Effect of BAP1 overexpression on the proteome of human extravillous trophoblasts

Human trophoblast stem cells with or without enforced BAP1 expression were differentiated for about eight days into extravillous trophoblasts, the invasive cells that remodel the uterine wall in pregnancy. BAP1 is a histone H2A deubiquitinase of the PR-DUB complex whose level is raised in early-onset preeclampsia placentas.

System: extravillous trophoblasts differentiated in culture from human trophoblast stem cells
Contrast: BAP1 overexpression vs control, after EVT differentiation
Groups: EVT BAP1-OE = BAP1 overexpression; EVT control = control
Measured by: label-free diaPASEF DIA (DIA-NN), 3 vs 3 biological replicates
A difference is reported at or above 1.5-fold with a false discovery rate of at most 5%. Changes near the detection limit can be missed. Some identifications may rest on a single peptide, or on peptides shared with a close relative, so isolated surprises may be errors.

Of 5292 proteins compared, 1 was higher and none lower in “EVT BAP1-OE” than in “EVT control”.

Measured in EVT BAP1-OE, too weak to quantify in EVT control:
symbol	accession	replicates_detected
BAP1	Q92560	3/3

Apart from BAP1 itself, which was detected only in the overexpressing cells, no other protein passed the significance and fold-change thresholds.